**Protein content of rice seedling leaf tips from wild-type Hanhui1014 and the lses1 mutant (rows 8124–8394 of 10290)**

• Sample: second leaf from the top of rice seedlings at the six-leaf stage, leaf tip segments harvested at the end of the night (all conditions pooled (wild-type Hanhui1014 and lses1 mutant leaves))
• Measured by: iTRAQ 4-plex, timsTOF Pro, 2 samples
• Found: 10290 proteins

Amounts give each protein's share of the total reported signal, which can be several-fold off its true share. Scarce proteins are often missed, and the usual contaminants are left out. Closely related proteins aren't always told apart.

rank	id	accession	protein_name	abundance (ppm)
8124	Q53K34	Q53K34	Myb-like DNA-binding domain putative	6.4
8125	OsJ_12391	B9FB90	SWI/SNF complex subunit SWI3D	6.4
8126	Os08g0387500	Q6ZA05	Os08g0387500 protein	6.4
8127	A0A0E0IBE3	A0A0E0IBE3	Uncharacterized protein	6.4
8128	OsI_29099	A2YUV2	Uncharacterized protein	6.4
8129	A0A0E0IBE4	A0A0E0IBE4	Uncharacterized protein	6.4
8130	CBP20	Q84L14	Nuclear cap-binding protein subunit 2	6.4
8131	OsI_16185	A2XUA6	14-3-3 domain-containing protein	6.4
8132	GF14B	Q7XTE8	14-3-3-like protein GF14-B	6.4
8133	Os04g0462500	Q0JCM0	G-box binding factor	6.4
8134	Q9FUS5	Q9FUS5	Violaxanthin de-epoxidase	6.4
8135	Os04g0379700	Q0JDT1	Os04g0379700 protein	6.4
8136	RVDE1	Q945R7	Violaxanthin de-epoxidase	6.4
8137	OsJ_14514	Q7X728	OSJNBa0083D01.25 protein	6.4
8138	A0A0E0I097	A0A0E0I097	O-methyltransferase domain-containing protein	6.4
8139	Os07g0464200	A3BJI2	Os07g0464200 protein	6.4
8140	OJ1634_H04.132	Q8LI58	Putative o-methyltransferase	6.4
8141	OsI_25913	A2YL23	Uncharacterized protein	6.4
8142	OsI_04091	B8AAW1	Purple acid phosphatase	6.4
8143	P0003D09.8-1	Q8S2H5	Purple acid phosphatase	6.4
8144	A0A0E0ITQ2	A0A0E0ITQ2	Casein kinase II subunit alpha	6.3
8145	OsJ_22867	A3BFZ0	Casein kinase II subunit alpha	6.3
8146	OsI_24663	A2YHJ1	Casein kinase II subunit alpha	6.3
8147	OsI_13634	B8AK92	Casein kinase II subunit alpha	6.3
8148	HD6	Q9AR27	Casein kinase II subunit alpha-2	6.3
8149	OsJ_12682	B9F5U3	Casein kinase II subunit alpha	6.3
8150	OJ1513_F02.134	Q8H386	Casein kinase II alpha subunit	6.3
8151	A0A0E0HNL5	A0A0E0HNL5	Fe2OG dioxygenase domain-containing protein	6.3
8152	A0A0E0HNL4	A0A0E0HNL4	Fe2OG dioxygenase domain-containing protein	6.3
8153	OsJ_12061	A3ALA6	Uncharacterized protein	6.3
8154	OsI_12967	A2XKI6	Uncharacterized protein	6.3
8155	Os03g0672400	Q84R70	Expressed protein	6.3
8156	A0A0E0GRN3	A0A0E0GRN3	Uncharacterized protein	6.3
8157	Os01g0938900	Q8RUI4	NAC transcription factor	6.3
8158	A0A0E0FYK0	A0A0E0FYK0	NAC-A/B domain-containing protein	6.3
8159	A0A0E0J925	A0A0E0J925	Protein RETICULATA-RELATED 1, chloroplastic	6.3
8160	OsJ_35775	A3CGG2	Uncharacterized protein	6.3
8161	OsI_38003	A2ZJL3	Uncharacterized protein	6.3
8162	LOC_Os12g18630	Q2QTT0	Expressed protein	6.3
8163	Os01g0177200	Q5VRV7	Ubiquitin carboxyl-terminal hydrolase	6.3
8164	A0A0E0FH27	A0A0E0FH27	Ubiquitin carboxyl-terminal hydrolase	6.3
8165	A0A0E0FH26	A0A0E0FH26	Ubiquitin carboxyl-terminal hydrolase	6.3
8166	Os03g0200700	A0A0N7KGS3	SURF1-like protein	6.3
8167	OsJ_09806	A3AF61	SURF1-like protein	6.3
8168	A0A0E0GI40	A0A0E0GI40	SURF1-like protein	6.3
8169	OsI_10411	A2XDL6	SURF1-like protein	6.3
8170	LOC_Os03g10360	Q10QD6	SURF1-like protein	6.3
8171	OsI_08889	B8AIE2	AD domain-containing protein	6.3
8172	A0A0E0HLE1	A0A0E0HLE1	AD domain-containing protein	6.3
8173	Os02g0741900	Q6Z7R6	Os02g0741900 protein	6.3
8174	OsJ_08339	B9F2Y1	AD domain-containing protein	6.3
8175	OsI_00575	B8ADG9	UspA domain-containing protein	6.3
8176	A0A0E0FGV2	A0A0E0FGV2	UspA domain-containing protein	6.3
8177	OsJ_00543	B9ET34	UspA domain-containing protein	6.3
8178	Os01g0170600	Q0JQC2	Os01g0170600 protein	6.3
8179	A0A0E0J3M3	A0A0E0J3M3	Sec-independent protein translocase protein TATB, chloroplastic	6.3
8180	OsI_21269	B8B193	Uncharacterized protein	6.3
8181	A0A0E0HJJ1	A0A0E0HJJ1	Uncharacterized protein	6.3
8182	TATB	Q2R237	Sec-independent protein translocase protein TATB, chloroplastic	6.3
8183	OsI_36598	B8BL86	Sec-independent protein translocase protein TATB, chloroplastic	6.3
8184	A0A0E0HJJ0	A0A0E0HJJ0	Uncharacterized protein	6.3
8185	A0A0E0HJI9	A0A0E0HJI9	Uncharacterized protein	6.3
8186	OsJ_19805	B9FR20	Uncharacterized protein	6.3
8187	Os06g0102600	A0A0P0WRR8	Os06g0102600 protein	6.3
8188	OSJNBa0075G19.18	Q5VRI0	Putative HCF106 protein chloroplast	6.3
8189	A0A0E0HJI8	A0A0E0HJI8	Uncharacterized protein	6.3
8190	A0A0E0HLX2	A0A0E0HLX2	S5 DRBM domain-containing protein	6.3
8191	OsJ_29066	A3BY14	Mitochondrial outer membrane protein porin 1	6.3
8192	OSJNBa0071I13.9	Q7XPY3	OSJNBa0071I13.9 protein	6.3
8193	OsJ_16459	B9FCW9	Uncharacterized protein	6.3
8194	Os04g0655600	Q7X776	OSJNBb0022F16.14 protein	6.3
8195	OSIGBa0147J19.13	Q01KL2	OSIGBa0147J19.13 protein	6.3
8196	OsI_17732	B8AVM1	Uncharacterized protein	6.3
8197	A0A0E0GBF6	A0A0E0GBF6	aspartate--tRNA ligase	6.3
8198	OsI_08509	B8AGR5	aspartate--tRNA ligase	6.3
8199	OsI_25110	B8B7Q1	RuvB-like helicase	6.3
8200	OJ1361_E02.120	Q6ZLD7	RuvB-like helicase	6.3
8201	Os07g0178900	B7FAF4	RuvB-like helicase	6.3
8202	A0A0E0HXC7	A0A0E0HXC7	RuvB-like helicase	6.3
8203	OsI_34739	A2ZAG4	Plant intracellular Ras-group-related LRR protein 5	6.2
8204	IRL5	Q8S7M7	Plant intracellular Ras-group-related LRR protein 5	6.2
8205	A0A0E0IWU3	A0A0E0IWU3	Plant intracellular Ras-group-related LRR protein 5	6.2
8206	A0A0E0G3P1	A0A0E0G3P1	Serine/threonine-protein phosphatase 2A 55 kDa regulatory subunit B	6.2
8207	A0A0E0G3P2	A0A0E0G3P2	Serine/threonine-protein phosphatase 2A 55 kDa regulatory subunit B	6.2
8208	A0A0E0FP16	A0A0E0FP16	HP domain-containing protein	6.2
8209	A0A0E0FP17	A0A0E0FP17	HP domain-containing protein	6.2
8210	VLN3	Q67U26	Villin-3	6.2
8211	OsI_23984	B8B0Z9	HP domain-containing protein	6.2
8212	A0A0E0H2G1	A0A0E0H2G1	Protoporphyrinogen oxidase	6.2
8213	OsI_16415	B8AVU8	Protoporphyrinogen oxidase	6.2
8214	OsJ_15280	B9FFV2	Protoporphyrinogen oxidase	6.2
8215	A0A0E0H2G3	A0A0E0H2G3	Amine oxidase domain-containing protein	6.2
8216	OSJNBa0076N16.4	Q7X7T4	Protoporphyrinogen oxidase	6.2
8217	A0A0E0H2G2	A0A0E0H2G2	Protoporphyrinogen oxidase	6.2
8218	OsI_37966	A2ZJH6	RING-type E3 ubiquitin transferase	6.2
8219	Os12g0277400	Q2QU07	RING-type E3 ubiquitin transferase	6.2
8220	A0A0E0J8W2	A0A0E0J8W2	RING-type E3 ubiquitin transferase	6.2
8221	A0A0E0GTJ3	A0A0E0GTJ3	GOLD domain-containing protein	6.2
8222	A0A0E0GNC4	A0A0E0GNC4	Co-chaperone protein p23	6.2
8223	Os01g0511100	Q94E74	Os01g0511100 protein	6.2
8224	OsI_02150	B8A8X3	UspA domain-containing protein	6.2
8225	A0A0E0FM50	A0A0E0FM50	UspA domain-containing protein	6.2
8226	OsJ_29419	B9G3N6	Uncharacterized protein	6.2
8227	OsI_31421	B8BFA6	Uncharacterized protein	6.2
8228	Os09g0424600	Q69QI6	Nucleotidase-like protein	6.2
8229	A0A0E0IJR2	A0A0E0IJR2	5'-nucleotidase	6.2
8230	OsI_00766	B8ADR3	RNA helicase	6.1
8231	A0A0E0FHN2	A0A0E0FHN2	RNA helicase	6.1
8232	A0A0E0FHN3	A0A0E0FHN3	RNA helicase	6.1
8233	OsI_01623	B8A727	ABC1 atypical kinase-like domain-containing protein	6.1
8234	OsJ_01512	B9EVU0	ABC1 atypical kinase-like domain-containing protein	6.1
8235	A0A0E0FL06	A0A0E0FL06	ABC1 atypical kinase-like domain-containing protein	6.1
8236	OsI_18011	B8ARU1	Soluble inorganic pyrophosphatase	6.1
8237	Os04g0687100	Q7XTL6	OSJNBa0070M12.12 protein	6.1
8238	A0A0E0H808	A0A0E0H808	Soluble inorganic pyrophosphatase	6.1
8239	OsI_33573	B8BGU2	acylaminoacyl-peptidase	6.1
8240	Os10g0415600	Q0IXP9	Acylamino-acid-releasing enzyme 1	6.1
8241	OSJNBa0006A01.14	Q7X5Z1	OSIGBa0142I02-OSIGBa0101B20.28 protein	6.1
8242	Os04g0594400	Q0JAJ6	OSJNBa0009P12.34 protein	6.1
8243	A0A0E0H447	A0A0E0H447	RRM domain-containing protein	6.1
8244	OsI_17216	A2XX23	RRM domain-containing protein	6.1
8245	OsI_11874	A2XHI9	40S ribosomal protein S6	6.1
8246	A0A0E0GNK1	A0A0E0GNK1	40S ribosomal protein S6	6.1
8247	LOC_Os03g27260	Q75LR5	40S ribosomal protein S6	6.1
8248	LOC_Os11g01154	B9GBC9	Trans-2-enoyl-CoA reductase mitochondrial putative expressed	6.1
8249	OsI_37110	A2ZH49	Enoyl-[acyl-carrier-protein] reductase, mitochondrial	6.1
8250	LOC_Os12g01160	Q2QYY6	Trans-2-enoyl-CoA reductase mitochondrial putative	6.1
8251	H0624F09.8	Q258Z0	H0624F09.8 protein	6.1
8252	OsI_17869	B8ARD9	adenylate kinase	6.1
8253	A0A0E0H792	A0A0E0H792	adenylate kinase	6.1
8254	Os04g0671100	Q7XR47	Probable adenylate kinase 6, chloroplastic	6.1
8255	MGD1	Q69QJ7	Probable monogalactosyldiacylglycerol synthase 1, chloroplastic	6.1
8256	OsJ_29824	B9G498	Polygalacturonase	6.1
8257	OsI_31840	B8BCV9	Polygalacturonase	6.1
8258	A0A0E0ICG9	A0A0E0ICG9	Pectate lyase superfamily protein domain-containing protein	6.1
8259	Os09g0487600	Q0J0Q9	Os09g0487600 protein	6.1
8260	OsI_26872	A2YNQ0	40S ribosomal protein SA	6.1
8261	A0A0E0I3N3	A0A0E0I3N3	40S ribosomal protein SA	6.1
8262	B1056G08.113	Q8H3I3	40S ribosomal protein SA	6.1
8263	A0A0E0I3N2	A0A0E0I3N2	40S ribosomal protein SA	6.1
8264	A0A0E0IMF4	A0A0E0IMF4	HotDog ACOT-type domain-containing protein	6.1
8265	OsJ_30024	A3C0N9	HotDog ACOT-type domain-containing protein	6.1
8266	Os09g0517700	Q69MT1	Acyl-CoA thioester hydrolase-like	6.1
8267	OsI_32054	B8BDJ8	HotDog ACOT-type domain-containing protein	6.1
8268	OsI_36902	B8BLN8	Plastid transcriptionally active 6	6.1
8269	A0A0E0IX45	A0A0E0IX45	Plastid transcriptionally active 6	6.1
8270	LOC_Os11g01890	Q2RBI6	Expressed protein	6.1
8271	OsI_34832	B8BIP4	Plastid transcriptionally active 6	6.1
8272	Os12g0110400	Q2QYP9	Expressed protein	6.1
8273	A0A0E0IMY8	A0A0E0IMY8	Uncharacterized protein	6.1
8274	A0A0E0IX44	A0A0E0IX44	Uncharacterized protein	6.1
8275	Os11g0110100	Q0IV61	Os11g0110100 protein	6.1
8276	OsI_00528	A2WL16	Protein phosphatase	6.1
8277	A0A0E0FGP2	A0A0E0FGP2	Protein phosphatase	6.1
8278	Os07g0587400	Q6ZIQ1	Os07g0587400 protein	6.1
8279	OsI_26672	B8B801	eRF1/Pelota-like N-terminal domain-containing protein	6.1
8280	A0A0E0I300	A0A0E0I300	eRF1/Pelota-like N-terminal domain-containing protein	6.1
8281	OsJ_24930	B9FY61	eRF1/Pelota-like N-terminal domain-containing protein	6.1
8282	A0A0E0ISM4	A0A0E0ISM4	Macro domain-containing protein	6.1
8283	OsI_33799	A2Z7W3	Macro domain-containing protein	6.1
8284	Os10g0444400	Q0IXE5	Os10g0444400 protein	6.1
8285	OsJ_19970	Q9SNU8	Formiminotransferase-cyclodeaminase-like	6.1
8286	OsI_21462	A2Y8T2	glutamate formimidoyltransferase	6.1
8287	A0A0E0HK98	A0A0E0HK98	glutamate formimidoyltransferase	6.1
8288	OsI_37164	B8BNT7	Bacterial surface antigen (D15) domain-containing protein	6.1
8289	Os11g0106200	B7ECH1	Os11g0106200 protein	6.1
8290	A0A0E0IWY9	A0A0E0IWY9	Bacterial surface antigen (D15) domain-containing protein	6.1
8291	OsJ_32655	B9G8Z3	Bacterial surface antigen (D15) domain-containing protein	6.1
8292	A0A0E0IWZ0	A0A0E0IWZ0	Bacterial surface antigen (D15) domain-containing protein	6.1
8293	Os07g0274700	Q0D799	Os07g0274700 protein	6.1
8294	OsI_25619	A2YK70	Uncharacterized protein	6.1
8295	Os06g0555400	Q0DBK8	40S ribosomal protein S24	6
8296	OsJ_03304	A2ZXD8	40S ribosomal protein S24	6
8297	OsI_03571	A2WUL8	40S ribosomal protein S24	6
8298	OsI_23353	B8B3L8	40S ribosomal protein S24	6
8299	OsJ_21676	Q5Z9S4	40S ribosomal protein S24	6
8300	A0A0E0G3U1	A0A0E0G3U1	40S ribosomal protein S24	6
8301	OsI_06448	A2X2N6	40S ribosomal protein S24	6
8302	Os02g0229000	Q6H541	40S ribosomal protein S24	6
8303	Os01g0723200	Q8W0C2	40S ribosomal protein S24	6
8304	A0A0E0FSH3	A0A0E0FSH3	40S ribosomal protein S24	6
8305	OsJ_05968	A3A4S5	40S ribosomal protein S24	6
8306	Os03g0255200	Q0DTD2	Os03g0255200 protein	6
8307	OsJ_10173	B9F6U3	Uncharacterized protein	6
8308	A0A0E0GJW2	A0A0E0GJW2	Uncharacterized protein	6
8309	OsI_10801	B8AKA7	Uncharacterized protein	6
8310	OsI_04375	B8AC06	Uncharacterized protein	6
8311	ITPK5	Q7XBW0	Inositol-tetrakisphosphate 1-kinase 5	6
8312	A0A0E0IWX5	A0A0E0IWX5	Inositol-tetrakisphosphate 1-kinase	6
8313	OsJ_32575	A3C7L4	Inositol-tetrakisphosphate 1-kinase	6
8314	Os01g0660200	O22080	Acidic class III chitinase OsChib3a	6
8315	OsJ_02893	A2ZW76	chitinase	6
8316	A0A0E0FQI4	A0A0E0FQI4	chitinase	6
8317	OsI_04451	A2WX14	chitinase	6
8318	OsI_32104	A2Z3A4	Rhomboid-like protein	6
8319	Os09g0525900	Q651M0	Rhomboid-like protein	6
8320	A0A0E0IML6	A0A0E0IML6	Rhomboid-like protein	6
8321	A0A0E0GLQ8	A0A0E0GLQ8	HIT domain-containing protein	6
8322	A0A0E0GSP6	A0A0E0GSP6	UBC core domain-containing protein	6
8323	LOC_Os03g50440	Q10E03	Os03g0712300 protein	6
8324	OsI_13253	B8AQD1	UBC core domain-containing protein	6
8325	OSJNBb0033N16.16	Q9AUQ8	Putative DNA-binding protein	6
8326	OsJ_12325	B9FB63	UBC core domain-containing protein	6
8327	OsI_08480	A2X8C2	Protein kinase domain-containing protein	6
8328	A0A0E0GBE6	A0A0E0GBE6	Protein kinase domain-containing protein	6
8329	Os03g0121700	Q8LMR3	Nascent polypeptide-associated complex alpha subunit putative expressed	6
8330	OsI_09778	A2XBV9	NAC-A/B domain-containing protein	6
8331	A0A0E0GB97	A0A0E0GB97	NAC-A/B domain-containing protein	6
8332	OsI_06814	A2X3M2	Uncharacterized protein	6
8333	OsJ_06320	A3A5Q9	Uncharacterized protein	6
8334	OsJ_12581	B9FBU2	UspA domain-containing protein	6
8335	OSJNBa0047E24.26	Q75LL1	Expressed protein	6
8336	A0A0E0GTT5	A0A0E0GTT5	Cns1/TTC4 wheel domain-containing protein	6
8337	OsI_13520	B8AJW6	Uncharacterized protein	6
8338	LOC_Os03g53910	Q10CT3	TPR Domain containing protein expressed	6
8339	Os03g0750100	Q0DNJ3	Os03g0750100 protein	6
8340	A0A0E0GTU8	A0A0E0GTU8	Large ribosomal subunit protein uL6c	6
8341	OSJNBa0032E21.12	Q850L8	50S ribosomal protein L6 putative expressed	6
8342	OsI_13529	A2XM21	Large ribosomal subunit protein uL6c	6
8343	MPK1	Q84UI5	Mitogen-activated protein kinase 1	6
8344	OsI_21727	B8B2Z9	Mitogen-activated protein kinase	6
8345	A0A0E0IPE5	A0A0E0IPE5	Mitogen-activated protein kinase	6
8346	OsJ_32425	B9G6Y1	Transcription regulator	6
8347	A0A0E0HMK3	A0A0E0HMK3	Transcription elongation factor SPT5	6
8348	A0A0E0HMK4	A0A0E0HMK4	Transcription elongation factor SPT5	6
8349	A0A0E0HF13	A0A0E0HF13	RRM domain-containing protein	5.9
8350	A0A0E0HF12	A0A0E0HF12	RRM domain-containing protein	5.9
8351	OsI_20097	B8AYK8	RRM domain-containing protein	5.9
8352	Os05g0437300	Q0DHV7	Os05g0437300 protein	5.9
8353	A0A0E0HF14	A0A0E0HF14	RRM domain-containing protein	5.9
8354	A0A0E0J8F8	A0A0E0J8F8	Exocyst complex component Sec10	5.9
8355	A0A0E0I2S0	A0A0E0I2S0	glucan endo-1,3-beta-D-glucosidase	5.9
8356	OsJ_24859	B9FY28	glucan endo-1,3-beta-D-glucosidase	5.9
8357	Os07g0577300	Q0D572	Os07g0577300 protein	5.9
8358	A0A0E0I2S1	A0A0E0I2S1	glucan endo-1,3-beta-D-glucosidase	5.9
8359	OsI_26597	B8B7R5	glucan endo-1,3-beta-D-glucosidase	5.9
8360	OJ1065_B06.17	Q6ZL97	Putative elicitor inducible beta-1 3-glucanase	5.9
8361	A0A0E0ISX6	A0A0E0ISX6	DUF1618 domain-containing protein	5.9
8362	OsJ_28543	B9G2D0	HECT-type E3 ubiquitin transferase	5.9
8363	A0A0E0IGZ0	A0A0E0IGZ0	HECT-type E3 ubiquitin transferase	5.9
8364	OsI_30556	B8BDE1	HECT-type E3 ubiquitin transferase	5.9
8365	P0574F11.30	Q6K3Y7	Putative ubiquitin-protein ligase 1	5.9
8366	OsI_32363	A2Z3Z8	protein-serine/threonine phosphatase	5.9
8367	A0A0E0INJ1	A0A0E0INJ1	protein-serine/threonine phosphatase	5.9
8368	OsJ_24907	A3BLL6	RRM domain-containing protein	5.9
8369	OsI_26646	B8B7U2	RRM domain-containing protein	5.9
8370	OJ1127_E01.125	Q84ZR9	Os07g0584500 protein	5.9
8371	A0A0E0I2X4	A0A0E0I2X4	RRM domain-containing protein	5.9
8372	A0A0E0GGL3	A0A0E0GGL3	Beta-amylase	5.8
8373	BAMY2	Q10RZ1	Beta-amylase 2, chloroplastic	5.8
8374	OsI_09956	A2XCC5	Beta-amylase	5.8
8375	A0A0E0GN52	A0A0E0GN52	Alpha/beta hydrolase fold-3 domain-containing protein	5.8
8376	OsI_25944	A2YL54	Alpha/beta hydrolase fold-3 domain-containing protein	5.8
8377	OsI_00311	A2WKG1	Dipeptide epimerase	5.8
8378	Os01g0138900	Q5ZC51	Cis cis-muconate cycloisomerase-like	5.8
8379	OsI_30775	A2YZJ1	Chlorophyll a-b binding protein chloroplastic	5.8
8380	Os09g0296800	Q69TB3	Chlorophyll a-b binding protein chloroplastic	5.8
8381	A0A0E0IHL5	A0A0E0IHL5	Chlorophyll a-b binding protein chloroplastic	5.8
8382	SUS7	Q7XNX6	Sucrose synthase 7	5.8
8383	A0A0E0GY50	A0A0E0GY50	Sucrose synthase	5.8
8384	OsI_15088	B8AR85	Sucrose synthase	5.8
8385	Os04g0249500	A0A0P0W7V7	Sucrose synthase	5.8
8386	Os03g0579300	Q84NX8	Ribosomal protein L19	5.8
8387	OsI_12360	A2XIU7	Ribosomal protein L19	5.8
8388	A0A0E0H2J2	A0A0E0H2J2	Ribosomal protein L19	5.8
8389	A0A0E0GQR4	A0A0E0GQR4	K Homology domain-containing protein	5.8
8390	LOC_Os03g42900	Q10GH7	KH domain containing protein expressed	5.8
8391	OsI_12699	B8AN46	K Homology domain-containing protein	5.8
8392	Os03g0627500	Q10GH8	KH domain containing protein expressed	5.8
8393	OsI_31872	B8BD25	NAD-dependent epimerase/dehydratase domain-containing protein	5.8
8394	Os09g0491852	C7J745	Os09g0491852 protein	5.8